== Amino acids and acylcarnitines in urine of fasted wild-type male mice ==

Urine was collected overnight from fasted young adult male wild-type mice housed in metabolic cages, as controls for a mouse model of Leigh syndrome. Amino acids, related amines and short- to medium-chain acylcarnitines were measured by targeted LC-MS/MS after butylation. Amounts were expressed relative to urinary creatinine, so they reflect excretion rather than blood levels.

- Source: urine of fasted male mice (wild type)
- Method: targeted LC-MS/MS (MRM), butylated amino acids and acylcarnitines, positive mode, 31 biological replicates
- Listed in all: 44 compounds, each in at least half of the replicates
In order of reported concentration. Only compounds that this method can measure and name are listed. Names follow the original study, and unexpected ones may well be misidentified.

- Dimethylglycine
- Creatine
- Glycine
- Proline
- 1-Methylhistidine
- GABA
- beta-Alanine
- Glutamic acid
- Threonine
- Cystathionine
- Lysine
- Leucine or Isoleucine
- Glutamine
- 3-Methylhistidine
- Betaine
- Carnitine
- Sarcosine
- Arginine
- Serine
- Aminoadipic acid
- Aspartic acid
- Pyroglutamic acid
- Alanine
- Methionine
- Tyrosine
- Asparagine
- Valine
- Phenylalanine
- cis-4-Hydroxyproline
- Ornithine
- Acetylcarnitine
- Citrulline
- 3-Aminoisobutanoic acid
- Kynurenine
- Cystine
- Tryptophan
- 5-Hydroxylysine
- Isothreonine
- Histidine
- 3-Hydroxykynurenine
- CAR 6:0
- CAR 8:0
- CAR 3:0
- CAR 10:0

Dimethylglycine and creatine lead the list, followed by glycine and proline, which fits the heavy renal output of choline-derived and creatine-pathway metabolites in mice. Free acylcarnitines from propionyl to decanoyl are at the very bottom, well below free carnitine and acetylcarnitine. Taurine and creatinine itself were not part of the targeted panel.